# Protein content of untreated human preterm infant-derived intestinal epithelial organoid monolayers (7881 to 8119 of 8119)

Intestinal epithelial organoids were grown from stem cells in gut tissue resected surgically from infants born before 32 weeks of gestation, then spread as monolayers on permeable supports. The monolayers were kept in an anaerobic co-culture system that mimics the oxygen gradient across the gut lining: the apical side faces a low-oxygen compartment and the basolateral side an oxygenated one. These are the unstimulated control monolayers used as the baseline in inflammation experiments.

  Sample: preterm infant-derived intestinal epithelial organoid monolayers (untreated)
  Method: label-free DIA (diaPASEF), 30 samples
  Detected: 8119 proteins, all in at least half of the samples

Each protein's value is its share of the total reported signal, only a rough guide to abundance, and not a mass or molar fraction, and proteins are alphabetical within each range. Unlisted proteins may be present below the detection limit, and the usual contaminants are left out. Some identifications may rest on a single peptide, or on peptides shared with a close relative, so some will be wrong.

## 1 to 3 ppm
  ABCA5, Cholesterol transporter ABCA5
  ACBD6, Acyl-CoA-binding domain-containing protein 6
  AFAP1L2, Actin filament-associated protein 1-like 2
  AGGF1, Angiogenic factor with G patch and FHA domains 1
  AGTPBP1, Cytosolic carboxypeptidase 1
  AKR1C4, Aldo-keto reductase family 1 member C4
  ALOXE3, Hydroperoxide isomerase ALOXE3
  ALPK1, Alpha-protein kinase 1
  AMPD3, AMP deaminase 3
  ANKRD12, Ankyrin repeat domain-containing protein 12
  ARHGEF10, Rho guanine nucleotide exchange factor 10
  ARMC5, Armadillo repeat-containing protein 5
  ASDURF, ASNSD1 upstream open reading frame protein
  ATF6, Cyclic AMP-dependent transcription factor ATF-6 alpha
  ATF7, Cyclic AMP-dependent transcription factor ATF-7
  ATP10D, Phospholipid-transporting ATPase VD
  BIRC3, Baculoviral IAP repeat-containing protein 3
  BMAL1, Basic helix-loop-helix ARNT-like protein 1
  C15orf39, Uncharacterized protein C15orf39
  C1orf52, UPF0690 protein C1orf52
  C4BPB, C4b-binding protein beta chain
  CAMK1, Calcium/calmodulin-dependent protein kinase type 1
  CAP2, Adenylyl cyclase-associated protein 2
  CASC3, Protein CASC3
  CCDC91, Coiled-coil domain-containing protein 91
  CFAP298, Cilia- and flagella-associated protein 298
  CREB3L1, Cyclic AMP-responsive element-binding protein 3-like protein 1
  DDX55, ATP-dependent RNA helicase DDX55
  DISP1, Protein dispatched homolog 1
  DPH6, Diphthine--ammonia ligase
  ELF4, ETS-related transcription factor Elf-4
  ELOVL6, Very long chain fatty acid elongase 6
  EMC9, ER membrane protein complex subunit 9
  ERCC4, DNA repair endonuclease XPF
  ERICH1, Glutamate-rich protein 1
  EVI5L, EVI5-like protein
  EXD3, Exonuclease mut-7 homolog
  F2RL1, Proteinase-activated receptor 2
  FAM174B, Membrane protein FAM174B
  FGD2, FYVE, RhoGEF and PH domain-containing protein 2
  FHL3, Four and a half LIM domains protein 3
  FOLR1, Folate receptor alpha
  FOS, Protein c-Fos
  FOXA2, Hepatocyte nuclear factor 3-beta
  FOXK2, Forkhead box protein K2
  GINM1, Glycoprotein integral membrane protein 1
  GON4L, GON-4-like protein
  HBP1, HMG box-containing protein 1
  HIVEP2, Transcription factor HIVEP2
  HMG20B, SWI/SNF-related matrix-associated actin-dependent regulator of chromatin subfamily E member 1-related
  HUS1, Checkpoint protein HUS1
  INIP, SOSS complex subunit C
  IQCB1, IQ calmodulin-binding motif-containing protein 1
  IRAK2, Interleukin-1 receptor-associated kinase-like 2
  IRF5, Interferon regulatory factor 5
  ITGB1BP1, Integrin beta-1-binding protein 1
  JRKL, Jerky protein homolog-like
  KBTBD7, Kelch repeat and BTB domain-containing protein 7
  KCTD12, BTB/POZ domain-containing protein KCTD12
  KLF6, Krueppel-like factor 6
  KLHDC10, Kelch domain-containing protein 10
  KLHDC7A, Kelch domain-containing protein 7A
  KMT5B, Histone-lysine N-methyltransferase KMT5B
  LCK, Tyrosine-protein kinase Lck
  MAP3K1, Mitogen-activated protein kinase kinase kinase 1
  MBD3, Methyl-CpG-binding domain protein 3
  MBNL2, Muscleblind-like protein 2
  MCUB, Calcium uniporter regulatory subunit MCUb, mitochondrial
  METAP1D, Methionine aminopeptidase 1D, mitochondrial
  MKNK1, MAP kinase-interacting serine/threonine-protein kinase 1
  MLLT3, Protein AF-9
  NCCRP1, F-box only protein 50
  NFIC, Nuclear factor 1 C-type
  OGDHL, 2-oxoglutarate dehydrogenase-like, mitochondrial
  OGFOD2, 2-oxoglutarate and iron-dependent oxygenase domain-containing protein 2
  OTUB2, Ubiquitin thioesterase OTUB2
  OTUD3, OTU domain-containing protein 3
  PASK, PAS domain-containing serine/threonine-protein kinase
  PDCD2L, Programmed cell death protein 2-like
  PDE3B, cGMP-inhibited 3',5'-cyclic phosphodiesterase 3B
  PDK4, [Pyruvate dehydrogenase (acetyl-transferring)] kinase isozyme 4, mitochondrial
  PEX7, Peroxisomal targeting signal 2 receptor
  PHF21A, PHD finger protein 21A
  PLEKHN1, Pleckstrin homology domain-containing family N member 1
  POLM, DNA-directed DNA/RNA polymerase mu
  POLR1H, DNA-directed RNA polymerase I subunit RPA12
  PPP1R15B, Protein phosphatase 1 regulatory subunit 15B
  PRKG2, cGMP-dependent protein kinase 2
  PRMT3, Protein arginine N-methyltransferase 3
  RAB5IF, GEL complex subunit OPTI
  RAD1, Cell cycle checkpoint protein RAD1
  RAD51, DNA repair protein RAD51 homolog 1
  RARA, Retinoic acid receptor alpha
  RASGRF2, Ras-specific guanine nucleotide-releasing factor 2
  RASSF4, Ras association domain-containing protein 4
  RCOR2, REST corepressor 2
  RP9, Retinitis pigmentosa 9 protein
  RTTN, Rotatin
  SCAPER, S phase cyclin A-associated protein in the endoplasmic reticulum
  SCNN1A, Epithelial sodium channel subunit alpha
  SDE2, Splicing regulator SDE2
  SEC61A2, Protein transport protein Sec61 subunit alpha isoform 2
  SECTM1, Secreted and transmembrane protein 1
  SENP7, Sentrin-specific protease 7
  SESN3, Sestrin-3
  SFT2D1, Vesicle transport protein SFT2A
  SGK1, Serine/threonine-protein kinase Sgk1
  SLC12A8, Solute carrier family 12 member 8
  SLC4A10, Sodium-driven chloride bicarbonate exchanger
  SLX9, Ribosome biogenesis protein SLX9 homolog
  SMUG1, Single-strand selective monofunctional uracil DNA glycosylase
  SNAP47, Synaptosomal-associated protein 47
  SYT17, Synaptotagmin-17
  SYT8, Synaptotagmin-8
  TCN1, Transcobalamin-1
  TM4SF5, Transmembrane 4 L6 family member 5
  TMEM129, E3 ubiquitin-protein ligase TM129
  TMEM231, Transmembrane protein 231
  TNK2, Activated CDC42 kinase 1
  TRIB3, Tribbles homolog 3
  TTI2, TELO2-interacting protein 2
  TULP3, Tubby-related protein 3
  UGT1A3, UDP-glucuronosyltransferase 1A3
  UMAD1, UBAP1-MVB12-associated (UMA)-domain containing protein 1
  UST, Uronyl 2-sulfotransferase
  WDR89, WD repeat-containing protein 89
  ZBTB44, Zinc finger and BTB domain-containing protein 44
  ZCRB1, Zinc finger CCHC-type and RNA-binding motif-containing protein 1
  ZDHHC4, Palmitoyltransferase ZDHHC4
  ZFR2, Zinc finger RNA-binding protein 2
  ZRSR2/ZRSR2P1, U2 small nuclear ribonucleoprotein auxiliary factor 35 kDa subunit-related protein 2

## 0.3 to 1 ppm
  AADAT, Kynurenine/alpha-aminoadipate aminotransferase, mitochondrial
  ALKBH1, Nucleic acid dioxygenase ALKBH1
  ANG, Angiogenin
  APPBP2, Amyloid protein-binding protein 2
  AQP5, Aquaporin-5
  BCL9, B-cell CLL/lymphoma 9 protein
  CASTOR2, Cytosolic arginine sensor for mTORC1 subunit 2
  CEP135, Centrosomal protein of 135 kDa
  CEP63, Centrosomal protein of 63 kDa
  CEP76, Centrosomal protein of 76 kDa
  CERS5, Ceramide synthase 5
  CHST6, Carbohydrate sulfotransferase 6
  CNGA1, Cyclic nucleotide-gated channel alpha-1
  CNNM1, Metal transporter CNNM1
  CPA4, Carboxypeptidase A4
  CPEB3, Cytoplasmic polyadenylation element-binding protein 3
  DES, Desmin
  DIAPH3, Protein diaphanous homolog 3
  DNAJC15, DnaJ homolog subfamily C member 15
  DTD2, D-aminoacyl-tRNA deacylase 2
  EDRF1, Erythroid differentiation-related factor 1
  ELAPOR1, Endosome/lysosome-associated apoptosis and autophagy regulator 1
  ELF2, ETS-related transcription factor Elf-2
  ESRRG, Estrogen-related receptor gamma
  EYA3, Protein phosphatase EYA3
  FAM111A, Serine protease FAM111A
  FEM1C, Protein fem-1 homolog C
  GANC, Neutral alpha-glucosidase C
  GYG2, Glycogenin-2
  HAUS2, HAUS augmin-like complex subunit 2
  HPF1, Histone PARylation factor 1
  IDS, Iduronate 2-sulfatase
  JADE2, E3 ubiquitin-protein ligase Jade-2
  LAGE3, EKC/KEOPS complex subunit LAGE3
  METTL25, Probable methyltransferase-like protein 25
  MISFA, Mitochondrial sheath formation-associated protein
  MT1A, Metallothionein-1A
  MT1HL1/MT1H, Metallothionein 1H-like protein 1
  MYSM1, Deubiquitinase MYSM1
  N4BP2L2, NEDD4-binding protein 2-like 2
  NCAPH, Condensin complex subunit 2
  NEMP1, Nuclear envelope integral membrane protein 1
  NFATC3, Nuclear factor of activated T-cells, cytoplasmic 3
  NOXA1, NADPH oxidase activator 1
  NR1H2, Oxysterols receptor LXR-beta
  NSUN3, tRNA (cytosine(34)-C(5))-methyltransferase, mitochondrial
  NUDT13, NAD(P)H pyrophosphatase NUDT13, mitochondrial
  OASL, 2'-5'-oligoadenylate synthase-like protein
  PARM1, Prostate androgen-regulated mucin-like protein 1
  PHLPP1, PH domain leucine-rich repeat-containing protein phosphatase 1
  PIAS4, E3 SUMO-protein ligase PIAS4
  PIGV, GPI alpha-1,6-mannosyltransferase 2
  PKD2, Polycystin-2
  PNPLA7, Patatin-like phospholipase domain-containing protein 7
  PPARA, Peroxisome proliferator-activated receptor alpha
  PPP1R14B, Protein phosphatase 1 regulatory subunit 14B
  PRKAR1B, cAMP-dependent protein kinase type I-beta regulatory subunit
  PRKRIP1, PRKR-interacting protein 1
  PROSER3, Proline and serine-rich protein 3
  QPCT, Glutaminyl-peptide cyclotransferase
  R3HDM2, R3H domain-containing protein 2
  RASAL2, Ras GTPase-activating protein nGAP
  RESF1, Retroelement silencing factor 1
  RFNG, Beta-1,3-N-acetylglucosaminyltransferase radical fringe
  RFX5, DNA-binding protein RFX5
  RIOK1, Serine/threonine-protein kinase RIO1
  RNF10, E3 ubiquitin-protein ligase RNF10
  RNF19A, E3 ubiquitin-protein ligase RNF19A
  RNF6, E3 ubiquitin-protein ligase RNF6
  RSPH1, Radial spoke head 1 homolog
  RWDD2B, RWD domain-containing protein 2B
  SAYSD1, SAYSvFN domain-containing protein 1
  SBNO2, Protein strawberry notch homolog 2
  SH2B3, SH2B adapter protein 3
  SLC25A21, Mitochondrial 2-oxodicarboxylate carrier
  SLC38A9, Neutral amino acid transporter 9
  SLC52A3, Solute carrier family 52, riboflavin transporter, member 3
  SLC7A6OS, Probable RNA polymerase II nuclear localization protein SLC7A6OS
  SMIM11, Small integral membrane protein 11
  SNX21, Sorting nexin-21
  SS18, Protein SSXT
  STK35, Serine/threonine-protein kinase 35
  SYTL5, Synaptotagmin-like protein 5
  TAF12, Transcription initiation factor TFIID subunit 12
  TAGLN, Transgelin
  TBC1D9, TBC1 domain family member 9
  TEX261, Protein TEX261
  TFDP2, Transcription factor Dp-2
  TIMM17A, Mitochondrial import inner membrane translocase subunit Tim17-A
  TNFAIP8L1, Tumor necrosis factor alpha-induced protein 8-like protein 1
  TNFRSF10C, Tumor necrosis factor receptor superfamily member 10C
  TNFRSF1B, Tumor necrosis factor receptor superfamily member 1B
  TOR3A, Torsin-3A
  TSEN54, tRNA-splicing endonuclease subunit Sen54
  TTC12, Tetratricopeptide repeat protein 12
  TTC33, Tetratricopeptide repeat protein 33
  TULP4, Tubby-related protein 4
  TUT1, Speckle targeted PIP5K1A-regulated poly(A) polymerase
  TXNRD3, Thioredoxin reductase 3
  USP20, Ubiquitin carboxyl-terminal hydrolase 20
  WRN, Bifunctional 3'-5' exonuclease/ATP-dependent helicase WRN
  YJU2B, Probable splicing factor YJU2B
  ZBTB34, Zinc finger and BTB domain-containing protein 34
  ZFHX3, Zinc finger homeobox protein 3
  ZNF281, Zinc finger protein 281
  ZNF488, Zinc finger protein 488

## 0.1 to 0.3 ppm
  RILPL1, RILP-like protein 1
  VGLL4, Transcription cofactor vestigial-like protein 4